**Ribosomal protein RPL11 (TGGT1_309820) in Toxoplasma gondii [A0A125YTH4]**

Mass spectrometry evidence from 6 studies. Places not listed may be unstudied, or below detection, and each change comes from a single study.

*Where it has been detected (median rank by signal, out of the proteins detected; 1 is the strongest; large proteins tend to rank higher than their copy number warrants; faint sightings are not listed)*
cultured cells — rank 300 of 2600 (1 study)
tachyzoites — rank 400 of 4400 (3 studies, 230 to 480)

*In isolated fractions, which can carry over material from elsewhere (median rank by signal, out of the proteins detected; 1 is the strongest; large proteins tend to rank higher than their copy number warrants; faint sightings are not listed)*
tachyzoites, cytoskeleton — rank 31 of 980 (1 study)

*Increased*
Toxoplasma gondii infection vs uninfected — cultured human cells — quantified only in infected (n=6)